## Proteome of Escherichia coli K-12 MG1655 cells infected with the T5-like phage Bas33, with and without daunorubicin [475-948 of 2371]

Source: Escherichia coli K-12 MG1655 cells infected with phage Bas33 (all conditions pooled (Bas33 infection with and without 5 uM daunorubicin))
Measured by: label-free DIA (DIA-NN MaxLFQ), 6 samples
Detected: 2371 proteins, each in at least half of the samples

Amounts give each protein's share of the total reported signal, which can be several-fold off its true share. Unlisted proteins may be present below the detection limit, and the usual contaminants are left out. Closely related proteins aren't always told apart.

475. cbpA Curved DNA-binding protein; 370 ppm
476. polA DNA polymerase I; 370 ppm
477. metG Methionine--tRNA ligase; 370 ppm
478. htpX Protease HtpX; 370 ppm
479. oppF Oligopeptide transport ATP-binding protein OppF; 370 ppm
480. oppD Oligopeptide transport ATP-binding protein OppD; 370 ppm
481. acrA Multidrug efflux pump subunit AcrA; 360 ppm
482. ydhF Oxidoreductase YdhF; 360 ppm
483. ybeZ PhoH-like protein; 360 ppm
484. ahpF Alkyl hydroperoxide reductase subunit F; 360 ppm
485. cspB Cold shock-like protein CspB; 360 ppm
486. ybeD UPF0250 protein YbeD; 360 ppm
487. clpX ATP-dependent Clp protease ATP-binding subunit ClpX; 360 ppm
488. hflC Modulator of FtsH protease HflC; 360 ppm
489. fumA Fumarate hydratase class I, aerobic; 360 ppm
490. nuoG NADH-quinone oxidoreductase subunit G; 360 ppm
491. yggS Pyridoxal phosphate homeostasis protein; 360 ppm
492. dadA D-amino acid dehydrogenase; 360 ppm
493. glcB Malate synthase G; 360 ppm
494. yciN Protein YciN; 350 ppm
495. rapA RNA polymerase-associated protein RapA; 350 ppm
496. lrp Leucine-responsive regulatory protein; 350 ppm
497. secA Protein translocase subunit SecA; 350 ppm
498. bas33_0016 Tape measure chaperone; 350 ppm, found in 3 of 6
499. selD Selenide, water dikinase; 350 ppm
500. ydhR Putative monooxygenase YdhR; 350 ppm
501. ttcA tRNA-cytidine(32) 2-sulfurtransferase; 350 ppm
502. zwf Glucose-6-phosphate 1-dehydrogenase; 350 ppm
503. glnS Glutamine--tRNA ligase; 350 ppm
504. clpA ATP-dependent Clp protease ATP-binding subunit ClpA; 350 ppm
505. tsx Nucleoside-specific channel-forming protein Tsx; 350 ppm
506. dsbC Thiol:disulfide interchange protein DsbC; 340 ppm
507. borD Prophage lipoprotein Bor homolog; 340 ppm
508. rne Ribonuclease E; 340 ppm
509. hemL Glutamate-1-semialdehyde 2,1-aminomutase; 340 ppm
510. hpf Ribosome hibernation promoting factor; 340 ppm
511. tolB Tol-Pal system protein TolB; 340 ppm
512. eco Ecotin; 340 ppm
513. btuE Thioredoxin/glutathione peroxidase BtuE; 340 ppm
514. aroK Shikimate kinase 1; 340 ppm
515. gloA Lactoylglutathione lyase; 340 ppm
516. dapA 4-hydroxy-tetrahydrodipicolinate synthase; 340 ppm
517. apt Adenine phosphoribosyltransferase; 340 ppm
518. gnsB Protein GnsB; 340 ppm
519. bas33_0014 Tail tube protein; 330 ppm
520. gltI Glutamate/aspartate import solute-binding protein; 330 ppm
521. bas33_0155 Tail fiber protein; 330 ppm, found in 4 of 6
522. gcvP Glycine dehydrogenase (decarboxylating); 330 ppm
523. yhbO Protein/nucleic acid deglycase 2; 330 ppm
524. bas33_0073 Metallopeptidase; 330 ppm, found in 3 of 6
525. glmM Phosphoglucosamine mutase; 330 ppm
526. ycaO Ribosomal protein S12 methylthiotransferase accessory factor YcaO; 330 ppm
527. def Peptide deformylase; 320 ppm
528. otsA Trehalose-6-phosphate synthase; 320 ppm
529. rluB Ribosomal large subunit pseudouridine synthase B; 320 ppm
530. map Methionine aminopeptidase; 320 ppm
531. pepP Xaa-Pro aminopeptidase; 320 ppm
532. maeB NADP-dependent malic enzyme; 320 ppm
533. mlaD Intermembrane phospholipid transport system binding protein MlaD; 320 ppm
534. nrdB Ribonucleoside-diphosphate reductase 1 subunit beta; 320 ppm
535. bamC Outer membrane protein assembly factor BamC; 320 ppm
536. proC Pyrroline-5-carboxylate reductase; 320 ppm
537. ygiN Probable quinol monooxygenase YgiN; 320 ppm
538. bas33_0065 Dihydrofolate reductase; 320 ppm, found in 3 of 6
539. argS Arginine--tRNA ligase; 320 ppm
540. fadL Long-chain fatty acid transport protein; 320 ppm
541. ompT Protease 7; 320 ppm
542. ydcH Uncharacterized protein YdcH; 320 ppm
543. minE Cell division topological specificity factor; 310 ppm
544. ppiA Peptidyl-prolyl cis-trans isomerase A; 310 ppm
545. yeiP Elongation factor P-like protein; 310 ppm
546. pflA Pyruvate formate-lyase 1-activating enzyme; 310 ppm
547. ribC Riboflavin synthase; 310 ppm
548. galF UTP--glucose-1-phosphate uridylyltransferase; 310 ppm
549. bamB Outer membrane protein assembly factor BamB; 310 ppm
550. yicC Endoribonuclease YicC; 310 ppm
551. yhhA Uncharacterized protein YhhA; 300 ppm
552. ybhB UPF0098 protein YbhB; 300 ppm
553. ydeI Uncharacterized protein YdeI; 300 ppm
554. ybiS Probable L,D-transpeptidase YbiS; 300 ppm
555. trpS Tryptophan--tRNA ligase; 300 ppm
556. ptsG PTS system glucose-specific EIICB component; 300 ppm
557. hybC Hydrogenase-2 large chain; 300 ppm
558. ubiJ Ubiquinone biosynthesis accessory factor UbiJ; 300 ppm
559. dacC D-alanyl-D-alanine carboxypeptidase DacC; 300 ppm
560. ubiE Ubiquinone/menaquinone biosynthesis C-methyltransferase UbiE; 290 ppm
561. prmB Ribosomal protein uL3 glutamine methyltransferase; 290 ppm
562. glk Glucokinase; 290 ppm
563. asd Aspartate-semialdehyde dehydrogenase; 290 ppm
564. msrA Peptide methionine sulfoxide reductase MsrA; 290 ppm
565. bas33_0167 Uncharacterized protein; 290 ppm, found in 4 of 6
566. purB Adenylosuccinate lyase; 290 ppm
567. yqhD NADPH-dependent aldehyde reductase YqhD; 290 ppm
568. bas33_0079 Recombination-related exonuclease; 290 ppm, found in 3 of 6
569. serC Phosphoserine aminotransferase; 290 ppm
570. gyrB DNA gyrase subunit B; 290 ppm
571. ymdB O-acetyl-ADP-ribose deacetylase; 290 ppm
572. ydcL Uncharacterized lipoprotein YdcL; 290 ppm
573. narG Respiratory nitrate reductase 1 alpha chain; 290 ppm
574. proQ RNA chaperone ProQ; 280 ppm
575. rimM Ribosome maturation factor RimM; 280 ppm
576. tdcE PFL-like enzyme TdcE; 280 ppm
577. frmA S-(hydroxymethyl)glutathione dehydrogenase; 280 ppm
578. rfbA Glucose-1-phosphate thymidylyltransferase 1; 280 ppm
579. lpxA Acyl-[acyl-carrier-protein]--UDP-N-acetylglucosamine O-acyltransferase; 280 ppm
580. rfbB dTDP-glucose 4,6-dehydratase 1; 280 ppm
581. yihI Der GTPase-activating protein YihI; 280 ppm
582. yiaF Uncharacterized protein YiaF; 280 ppm
583. rcsB Transcriptional regulatory protein RcsB; 280 ppm
584. pgm Phosphoglucomutase; 280 ppm
585. narL Nitrate/nitrite response regulator protein NarL; 280 ppm
586. prfC Peptide chain release factor RF3; 280 ppm
587. dolP Outer membrane lipoprotein DolP; 280 ppm
588. prlC Oligopeptidase A; 280 ppm
589. ahr Aldehyde reductase Ahr; 280 ppm
590. ydiJ D-2-hydroxyglutarate dehydrogenase; 280 ppm
591. crl Sigma factor-binding protein Crl; 270 ppm
592. bas33_0027 Endonuclease; 270 ppm, found in 3 of 6
593. fbp Fructose-1,6-bisphosphatase class 1; 270 ppm
594. speE Polyamine aminopropyltransferase; 270 ppm
595. rluD Ribosomal large subunit pseudouridine synthase D; 270 ppm
596. ppnP Pyrimidine/purine nucleoside phosphorylase; 270 ppm
597. nuoF NADH-quinone oxidoreductase subunit F; 270 ppm
598. potA Spermidine/putrescine import ATP-binding protein PotA; 270 ppm
599. dut Deoxyuridine 5'-triphosphate nucleotidohydrolase; 270 ppm
600. lptB Lipopolysaccharide export system ATP-binding protein LptB; 270 ppm
601. bas33_0066 thymidylate synthase; 270 ppm, found in 4 of 6
602. sthA Soluble pyridine nucleotide transhydrogenase; 270 ppm
603. yibT Uncharacterized protein YibT; 270 ppm
604. acuI Probable acrylyl-CoA reductase AcuI; 270 ppm
605. hemB Delta-aminolevulinic acid dehydratase; 260 ppm
606. bas33_0137 Virion structural protein; 260 ppm, found in 3 of 6
607. dmsA Dimethyl sulfoxide reductase DmsA; 260 ppm
608. yeeN Probable transcriptional regulatory protein YeeN; 260 ppm
609. preT NAD-dependent dihydropyrimidine dehydrogenase subunit PreT; 260 ppm
610. wzzB Chain length determinant protein; 260 ppm
611. lipA Lipoyl synthase; 260 ppm
612. yehZ Glycine betaine-binding protein YehZ; 260 ppm
613. mtlD Mannitol-1-phosphate 5-dehydrogenase; 260 ppm
614. yfgM Ancillary SecYEG translocon subunit; 260 ppm
615. cmk Cytidylate kinase; 260 ppm
616. aroG Phospho-2-dehydro-3-deoxyheptonate aldolase, Phe-sensitive; 260 ppm
617. mrp Iron-sulfur cluster carrier protein; 250 ppm
618. murB UDP-N-acetylenolpyruvoylglucosamine reductase; 250 ppm
619. nfsB Oxygen-insensitive NAD(P)H nitroreductase; 250 ppm
620. hinT Purine nucleoside phosphoramidase; 250 ppm
621. rnb Exoribonuclease 2; 250 ppm
622. panC Pantothenate synthetase; 250 ppm
623. pdxB Erythronate-4-phosphate dehydrogenase; 250 ppm
624. deoA Thymidine phosphorylase; 250 ppm
625. ybiB Uncharacterized protein YbiB; 250 ppm
626. secG Protein-export membrane protein SecG; 250 ppm
627. dcp Dipeptidyl carboxypeptidase; 250 ppm
628. hyaA Hydrogenase-1 small chain; 250 ppm
629. tgt Queuine tRNA-ribosyltransferase; 250 ppm
630. bolA DNA-binding transcriptional regulator BolA; 250 ppm
631. dcd dCTP deaminase; 250 ppm
632. rimP Ribosome maturation factor RimP; 250 ppm
633. thrA Bifunctional aspartokinase/homoserine dehydrogenase 1; 250 ppm
634. dxs 1-deoxy-D-xylulose-5-phosphate synthase; 250 ppm
635. hemX Protein HemX; 240 ppm
636. fdx 2Fe-2S ferredoxin; 240 ppm
637. rlmN Dual-specificity RNA methyltransferase RlmN; 240 ppm
638. bas33_0067 Uncharacterized protein; 240 ppm, found in 3 of 6
639. moeA Molybdopterin molybdenumtransferase; 240 ppm
640. engB Probable GTP-binding protein EngB; 240 ppm
641. thrC Threonine synthase; 240 ppm
642. spy Periplasmic chaperone Spy; 240 ppm
643. thiI tRNA sulfurtransferase; 240 ppm
644. srmB ATP-dependent RNA helicase SrmB; 240 ppm
645. ppc Phosphoenolpyruvate carboxylase; 240 ppm
646. malP Maltodextrin phosphorylase; 230 ppm
647. dcrB Inner membrane lipoprotein DcrB; 230 ppm
648. ppiC Peptidyl-prolyl cis-trans isomerase C; 230 ppm
649. trmB tRNA (guanine-N(7)-)-methyltransferase; 230 ppm
650. yaiA Uncharacterized protein YaiA; 230 ppm
651. pdxJ Pyridoxine 5'-phosphate synthase; 230 ppm
652. uxaC Uronate isomerase; 230 ppm
653. nagB Glucosamine-6-phosphate deaminase; 230 ppm
654. ynhG Probable L,D-transpeptidase YnhG; 230 ppm
655. psd Phosphatidylserine decarboxylase proenzyme; 230 ppm
656. der GTPase Der; 230 ppm
657. ybcJ Putative RNA-binding protein YbcJ; 230 ppm
658. srlD Sorbitol-6-phosphate 2-dehydrogenase; 230 ppm
659. nuoE NADH-quinone oxidoreductase subunit E; 230 ppm
660. fruB Multiphosphoryl transfer protein; 230 ppm
661. rodZ Cytoskeleton protein RodZ; 230 ppm
662. murA UDP-N-acetylglucosamine 1-carboxyvinyltransferase; 230 ppm
663. bas33_0084 Band 7 domain-containing protein; 230 ppm, found in 3 of 6
664. ffh Signal recognition particle protein; 230 ppm
665. sufC Probable ATP-dependent transporter SufC; 230 ppm
666. cdd Cytidine deaminase; 230 ppm
667. dnaN Beta sliding clamp; 220 ppm
668. glmU Bifunctional protein GlmU; 220 ppm
669. yhbS Uncharacterized N-acetyltransferase YhbS; 220 ppm
670. gor Glutathione reductase; 220 ppm
671. gloC Hydroxyacylglutathione hydrolase GloC; 220 ppm
672. hldE Bifunctional protein HldE; 220 ppm
673. smpB SsrA-binding protein; 220 ppm
674. iscA Iron-binding protein IscA; 220 ppm
675. cysQ 3'(2'),5'-bisphosphate nucleotidase CysQ; 220 ppm
676. yceD Large ribosomal RNA subunit accumulation protein YceD; 220 ppm
677. secE Protein translocase subunit SecE; 220 ppm
678. lptA Lipopolysaccharide export system protein LptA; 220 ppm
679. tatA Sec-independent protein translocase protein TatA; 220 ppm
680. wbbI Beta-1,6-galactofuranosyltransferase WbbI; 220 ppm
681. ribA GTP cyclohydrolase-2; 220 ppm
682. manA Mannose-6-phosphate isomerase; 220 ppm
683. fmt Methionyl-tRNA formyltransferase; 220 ppm
684. aroB 3-dehydroquinate synthase; 220 ppm
685. yjdC HTH-type transcriptional regulator YjdC; 220 ppm
686. lsrF 3-hydroxy-5-phosphonooxypentane-2,4-dione thiolase; 220 ppm
687. rimO Ribosomal protein uS12 methylthiotransferase RimO; 220 ppm
688. topA DNA topoisomerase 1; 220 ppm
689. pmbA Metalloprotease PmbA; 220 ppm
690. bas33_0036 DNA polymerase; 210 ppm, found in 3 of 6
691. seqA Negative modulator of initiation of replication; 210 ppm
692. rof Protein rof; 210 ppm
693. ycdX Probable phosphatase YcdX; 210 ppm
694. bas33_0143 Endolysin; 210 ppm, found in 3 of 6
695. malK Maltose/maltodextrin import ATP-binding protein MalK; 210 ppm
696. pstB Phosphate import ATP-binding protein PstB; 210 ppm
697. bioD2 ATP-dependent dethiobiotin synthetase BioD 2; 210 ppm
698. dld Quinone-dependent D-lactate dehydrogenase; 210 ppm
699. bglA 6-phospho-beta-glucosidase BglA; 210 ppm
700. rsmA Ribosomal RNA small subunit methyltransferase A; 210 ppm
701. ybgS Uncharacterized protein YbgS; 210 ppm
702. ribB 3,4-dihydroxy-2-butanone 4-phosphate synthase; 210 ppm
703. cysS Cysteine--tRNA ligase; 210 ppm
704. kdsB 3-deoxy-manno-octulosonate cytidylyltransferase; 210 ppm
705. yciF Protein YciF; 210 ppm
706. yjdN Protein YjdN; 210 ppm
707. manZ PTS system mannose-specific EIID component; 210 ppm
708. uxuA Mannonate dehydratase; 210 ppm
709. yceF 7-methyl-GTP pyrophosphatase; 210 ppm
710. gshB Glutathione synthetase; 210 ppm
711. ghrB Glyoxylate/hydroxypyruvate reductase B; 210 ppm
712. gsiB Glutathione-binding protein GsiB; 210 ppm
713. proA Gamma-glutamyl phosphate reductase; 210 ppm
714. ppnN Pyrimidine/purine nucleotide 5'-monophosphate nucleosidase; 210 ppm
715. fnr Fumarate and nitrate reduction regulatory protein; 210 ppm
716. cyoA Cytochrome bo(3) ubiquinol oxidase subunit 2; 210 ppm
717. darP Dual-action ribosomal maturation protein DarP; 210 ppm
718. yfeX Dye-decolorizing peroxidase YfeX; 210 ppm
719. pyrF Orotidine 5'-phosphate decarboxylase; 210 ppm
720. rsmC Ribosomal RNA small subunit methyltransferase C; 210 ppm
721. glgC Glucose-1-phosphate adenylyltransferase; 210 ppm
722. rfbC dTDP-4-dehydrorhamnose 3,5-epimerase; 210 ppm
723. lptE LPS-assembly lipoprotein LptE; 200 ppm
724. bas33_0149 Serine/threonine phosphatase; 200 ppm, found in 3 of 6
725. folD Bifunctional protein FolD; 200 ppm
726. rcsF Outer membrane lipoprotein RcsF; 200 ppm
727. fdoG Formate dehydrogenase-O major subunit; 200 ppm
728. mdtF Multidrug resistance protein MdtF; 200 ppm
729. yfcD Uncharacterized Nudix hydrolase YfcD; 200 ppm
730. psiF Phosphate starvation-inducible protein PsiF; 200 ppm
731. ybiT Probable ATP-binding protein YbiT; 200 ppm
732. nfsA Oxygen-insensitive NADPH nitroreductase; 200 ppm
733. galM Aldose 1-epimerase; 200 ppm
734. yeeZ Protein YeeZ; 200 ppm
735. yecD Isochorismatase family protein YecD; 200 ppm
736. adhP Alcohol dehydrogenase, propanol-preferring; 200 ppm
737. bas33_0030 Recombination nuclease subunit 1; 200 ppm, found in 5 of 6
738. uspD Universal stress protein D; 200 ppm
739. bas33_0062 Ribonucleoside-diphosphate reductase; 200 ppm, found in 3 of 6
740. rhlE ATP-dependent RNA helicase RhlE; 200 ppm
741. iscR HTH-type transcriptional regulator IscR; 200 ppm
742. rdgC Recombination-associated protein RdgC; 190 ppm
743. rsuA Ribosomal small subunit pseudouridine synthase A; 190 ppm
744. otsB Trehalose-6-phosphate phosphatase; 190 ppm
745. nuoI NADH-quinone oxidoreductase subunit I; 190 ppm
746. glcG Protein GlcG; 190 ppm
747. folE GTP cyclohydrolase 1; 190 ppm
748. fruK 1-phosphofructokinase; 190 ppm
749. mtfA Mlc titration factor A; 190 ppm
750. xthA Exodeoxyribonuclease III; 190 ppm
751. hemC Porphobilinogen deaminase; 190 ppm
752. blc Outer membrane lipoprotein Blc; 190 ppm
753. tas Protein tas; 190 ppm
754. bas33_0026 Flap endonuclease; 190 ppm, found in 3 of 6
755. hpt Hypoxanthine phosphoribosyltransferase; 190 ppm
756. yihD Protein YihD; 190 ppm
757. yfcF Glutathione S-transferase YfcF; 190 ppm
758. yebF Protein YebF; 190 ppm
759. nrdR Transcriptional repressor NrdR; 190 ppm
760. nanA N-acetylneuraminate lyase; 190 ppm
761. dhaK PEP-dependent dihydroxyacetone kinase, dihydroxyacetone-binding subunit DhaK; 190 ppm
762. trhP tRNA hydroxylation protein P; 190 ppm
763. ybhC Putative acyl-CoA thioester hydrolase YbhC; 190 ppm
764. trmJ tRNA (cytidine/uridine-2'-O-)-methyltransferase TrmJ; 190 ppm
765. aidB Putative acyl-CoA dehydrogenase AidB; 190 ppm
766. gpr L-glyceraldehyde 3-phosphate reductase; 190 ppm
767. phoP Transcriptional regulatory protein PhoP; 180 ppm
768. hscA Chaperone protein HscA; 180 ppm
769. fdoH Formate dehydrogenase-O iron-sulfur subunit; 180 ppm
770. gnsA/gnsB Protein GnsA; 180 ppm
771. ydjL Uncharacterized zinc-type alcohol dehydrogenase-like protein YdjL; 180 ppm
772. orn Oligoribonuclease; 180 ppm
773. bas33_0140 DNMP kinase; 180 ppm, found in 3 of 6
774. gatC PTS system galactitol-specific EIIC component; 180 ppm
775. bas33_0042 DNA ligase (NAD(+)); 180 ppm, found in 3 of 6
776. yecA Uncharacterized protein YecA; 180 ppm
777. yheO Uncharacterized protein YheO; 180 ppm
778. ybjX Uncharacterized protein YbjX; 180 ppm
779. stpA DNA-binding protein StpA; 180 ppm
780. argG Argininosuccinate synthase; 180 ppm
781. rpe Ribulose-phosphate 3-epimerase; 180 ppm
782. fic Probable protein adenylyltransferase Fic; 180 ppm
783. glaH Glutarate 2-hydroxylase; 180 ppm
784. slyA Transcriptional regulator SlyA; 180 ppm
785. dmsB Anaerobic dimethyl sulfoxide reductase chain B; 180 ppm
786. yqjG Glutathionyl-hydroquinone reductase YqjG; 180 ppm
787. lexA LexA repressor; 180 ppm
788. nlpD Murein hydrolase activator NlpD; 180 ppm
789. mog Molybdopterin adenylyltransferase; 180 ppm
790. cysJ Sulfite reductase [NADPH] flavoprotein alpha-component; 180 ppm
791. pspE Thiosulfate sulfurtransferase PspE; 180 ppm
792. bas33_0183 Uncharacterized protein; 180 ppm
793. gstB Glutathione S-transferase GstB; 180 ppm
794. ibaG Acid stress protein IbaG; 180 ppm
795. corA Magnesium transport protein CorA; 180 ppm
796. zapA Cell division protein ZapA; 170 ppm
797. nagD Ribonucleotide monophosphatase NagD; 170 ppm
798. yccX Acylphosphatase; 170 ppm
799. rfbD dTDP-4-dehydrorhamnose reductase; 170 ppm
800. damX Cell division protein DamX; 170 ppm
801. speD S-adenosylmethionine decarboxylase proenzyme; 170 ppm
802. artP Arginine transport ATP-binding protein ArtP; 170 ppm
803. fhuA Ferrichrome outer membrane transporter/phage receptor; 170 ppm
804. rsmH Ribosomal RNA small subunit methyltransferase H; 170 ppm
805. bas33_0055 Sir2-like protein; 170 ppm, found in 3 of 6
806. uvrD DNA helicase II; 170 ppm
807. purU Formyltetrahydrofolate deformylase; 170 ppm
808. ushA Protein UshA; 170 ppm
809. gpsA Glycerol-3-phosphate dehydrogenase [NAD(P)+]; 170 ppm
810. galK Galactokinase; 170 ppm
811. argT Lysine/arginine/ornithine-binding periplasmic protein; 170 ppm
812. fre NAD(P)H-flavin reductase; 170 ppm
813. rob Right origin-binding protein; 170 ppm
814. yiiS UPF0381 protein YiiS; 170 ppm
815. yedP Mannosyl-3-phosphoglycerate phosphatase; 170 ppm
816. yihX Alpha-D-glucose 1-phosphate phosphatase YihX; 170 ppm
817. maeA NAD-dependent malic enzyme; 170 ppm
818. tehB Tellurite methyltransferase; 170 ppm
819. yciE Protein YciE; 170 ppm
820. flu Antigen 43; 170 ppm
821. ulaR HTH-type transcriptional regulator UlaR; 170 ppm
822. yhfA Protein YhfA; 160 ppm
823. bas33_0160 Phage protein; 160 ppm, found in 3 of 6
824. exbB Biopolymer transport protein ExbB; 160 ppm
825. lpxD UDP-3-O-(3-hydroxymyristoyl)glucosamine N-acyltransferase; 160 ppm
826. rlmI Ribosomal RNA large subunit methyltransferase I; 160 ppm
827. ybhG UPF0194 membrane protein YbhG; 160 ppm
828. ygiC Putative acid--amine ligase YgiC; 160 ppm
829. guaC GMP reductase; 160 ppm
830. bas33_0005 Head decoration protein; 160 ppm, found in 3 of 6
831. ychN Protein YchN; 160 ppm
832. ybdK Putative glutamate--cysteine ligase 2; 160 ppm
833. yibL Uncharacterized protein YibL; 160 ppm
834. hisJ Histidine-binding periplasmic protein; 160 ppm
835. lptD LPS-assembly protein LptD; 160 ppm
836. mlaA Intermembrane phospholipid transport system lipoprotein MlaA; 160 ppm
837. carB Carbamoyl phosphate synthase large chain; 160 ppm
838. roxA Ribosomal protein uL16 3-hydroxylase; 160 ppm
839. bas33_0028 Homing endonuclease; 160 ppm, found in 3 of 6
840. fkpB FKBP-type 16 kDa peptidyl-prolyl cis-trans isomerase; 160 ppm
841. ftsY Signal recognition particle receptor FtsY; 160 ppm
842. yqjE Inner membrane protein YqjE; 160 ppm
843. gmk Guanylate kinase; 160 ppm
844. yceH UPF0502 protein YceH; 160 ppm
845. yohF Uncharacterized oxidoreductase YohF; 160 ppm
846. ycdY Chaperone protein YcdY; 160 ppm
847. manY PTS system mannose-specific EIIC component; 160 ppm
848. cyoB Cytochrome bo(3) ubiquinol oxidase subunit 1; 160 ppm
849. narH Respiratory nitrate reductase 1 beta chain; 160 ppm
850. trpA Tryptophan synthase alpha chain; 160 ppm
851. yodD Uncharacterized protein YodD; 150 ppm
852. nrdD Anaerobic ribonucleoside-triphosphate reductase; 150 ppm
853. ygdI Uncharacterized lipoprotein YgdI; 150 ppm
854. dadX Alanine racemase, catabolic; 150 ppm
855. folB Dihydroneopterin aldolase; 150 ppm
856. pyrC Dihydroorotase; 150 ppm
857. pliG Inhibitor of g-type lysozyme; 150 ppm
858. cysI Sulfite reductase [NADPH] hemoprotein beta-component; 150 ppm
859. yrdA Protein YrdA; 150 ppm
860. cysP Thiosulfate-binding protein; 150 ppm
861. usg USG-1 protein; 150 ppm
862. ucpA Oxidoreductase UcpA; 150 ppm
863. ddlA D-alanine--D-alanine ligase A; 150 ppm
864. dapB 4-hydroxy-tetrahydrodipicolinate reductase; 150 ppm
865. thrB Homoserine kinase; 150 ppm
866. rnr Ribonuclease R; 150 ppm
867. kdgR HTH-type transcriptional regulator KdgR; 150 ppm
868. yfgD Uncharacterized protein YfgD; 150 ppm
869. folA Dihydrofolate reductase; 150 ppm
870. dcuA C4-dicarboxylate transporter DcuA; 150 ppm
871. fumB Fumarate hydratase class I, anaerobic; 150 ppm
872. rdgB dITP/XTP pyrophosphatase; 150 ppm
873. proXp-y Multifunctional Ser/Thr-tRNA deacylase ProXp-y; 150 ppm
874. panD Aspartate 1-decarboxylase; 150 ppm
875. degQ Periplasmic pH-dependent serine endoprotease DegQ; 150 ppm
876. lsrB Autoinducer 2-binding protein LsrB; 150 ppm
877. trpB Tryptophan synthase beta chain; 150 ppm
878. parC DNA topoisomerase 4 subunit A; 150 ppm
879. bas33_0134 Uncharacterized protein; 150 ppm, found in 3 of 6
880. ybaA Uncharacterized protein YbaA; 150 ppm
881. msrC Free methionine-R-sulfoxide reductase; 150 ppm
882. queE 7-carboxy-7-deazaguanine synthase; 150 ppm
883. ibpA Small heat shock protein IbpA; 150 ppm
884. gshA Glutamate--cysteine ligase; 150 ppm
885. cpoB Cell division coordinator CpoB; 150 ppm
886. ygiQ UPF0313 protein YgiQ; 150 ppm
887. patZ Peptidyl-lysine N-acetyltransferase PatZ; 150 ppm
888. yfcL Uncharacterized protein YfcL; 140 ppm
889. tam Trans-aconitate 2-methyltransferase; 140 ppm
890. bas33_0059 Anaerobic ribonucleoside-triphosphate reductase; 140 ppm, found in 3 of 6
891. corC Magnesium and cobalt efflux protein CorC; 140 ppm
892. metJ Met repressor; 140 ppm
893. appA Phytase AppA; 140 ppm
894. cadA Inducible lysine decarboxylase; 140 ppm
895. phoU Phosphate-specific transport system accessory protein PhoU; 140 ppm
896. trmA tRNA/tmRNA (uracil-C(5))-methyltransferase; 140 ppm
897. ydhQ Protein YdhQ; 140 ppm
898. dcyD D-cysteine desulfhydrase; 140 ppm
899. yidC Membrane protein insertase YidC; 140 ppm
900. lpoB Penicillin-binding protein activator LpoB; 140 ppm
901. lolA Outer-membrane lipoprotein carrier protein; 140 ppm
902. yggL Uncharacterized protein YggL; 140 ppm
903. ispH 4-hydroxy-3-methylbut-2-enyl diphosphate reductase; 140 ppm
904. mnmE tRNA modification GTPase MnmE; 140 ppm
905. prmA Ribosomal protein L11 methyltransferase; 140 ppm
906. purC Phosphoribosylaminoimidazole-succinocarboxamide synthase; 140 ppm
907. pdxH Pyridoxine/pyridoxamine 5'-phosphate oxidase; 140 ppm
908. mnmA tRNA-specific 2-thiouridylase MnmA; 140 ppm
909. rcnB Nickel/cobalt homeostasis protein RcnB; 140 ppm
910. chaB Putative cation transport regulator ChaB; 140 ppm
911. pdxI Pyridoxine 4-dehydrogenase; 140 ppm
912. erpA Iron-sulfur cluster insertion protein ErpA; 140 ppm
913. yqfB N(4)-acetylcytidine amidohydrolase; 140 ppm
914. bas33_0057 Phage protein; 140 ppm, found in 3 of 6
915. atpB ATP synthase subunit a; 140 ppm
916. malM Maltose operon periplasmic protein; 140 ppm
917. galE UDP-glucose 4-epimerase; 140 ppm
918. oppC Oligopeptide transport system permease protein OppC; 140 ppm
919. nirB Nitrite reductase (NADH) large subunit; 140 ppm
920. proX Glycine betaine/proline betaine-binding periplasmic protein; 130 ppm
921. preA NAD-dependent dihydropyrimidine dehydrogenase subunit PreA; 130 ppm
922. nuoA NADH-quinone oxidoreductase subunit A; 130 ppm
923. bas33_0068 ribonuclease H; 130 ppm, found in 3 of 6
924. betB Betaine aldehyde dehydrogenase; 130 ppm
925. mug G/U mismatch-specific DNA glycosylase; 130 ppm
926. queA S-adenosylmethionine:tRNA ribosyltransferase-isomerase; 130 ppm
927. ydcS Bifunctional polyhydroxybutyrate synthase / ABC transporter periplasmic binding protein; 130 ppm
928. nagA N-acetylglucosamine-6-phosphate deacetylase; 130 ppm
929. fimA Type-1 fimbrial protein, A chain; 130 ppm
930. yggN Uncharacterized protein YggN; 130 ppm
931. cfa Cyclopropane-fatty-acyl-phospholipid synthase; 130 ppm
932. fumC Fumarate hydratase class II; 130 ppm
933. msrB Peptide methionine sulfoxide reductase MsrB; 130 ppm
934. ribD Riboflavin biosynthesis protein RibD; 130 ppm
935. bas33_0150 Uncharacterized protein; 130 ppm, found in 3 of 6
936. yobA Protein YobA; 130 ppm
937. yqjI Transcriptional regulator YqjI; 130 ppm
938. glgA Glycogen synthase; 130 ppm
939. hemE Uroporphyrinogen decarboxylase; 130 ppm
940. ysgA Putative carboxymethylenebutenolidase; 130 ppm
941. udk Uridine kinase; 130 ppm
942. copA Copper-exporting P-type ATPase; 130 ppm
943. glpR Glycerol-3-phosphate regulon repressor; 130 ppm
944. btuB Vitamin B12 transporter BtuB; 130 ppm
945. murC UDP-N-acetylmuramate--L-alanine ligase; 130 ppm
946. rihA Pyrimidine-specific ribonucleoside hydrolase RihA; 130 ppm
947. queD 6-carboxy-5,6,7,8-tetrahydropterin synthase; 130 ppm
948. mpl UDP-N-acetylmuramate--L-alanyl-gamma-D-glutamyl-meso-2,6-diaminoheptandioate ligase; 130 ppm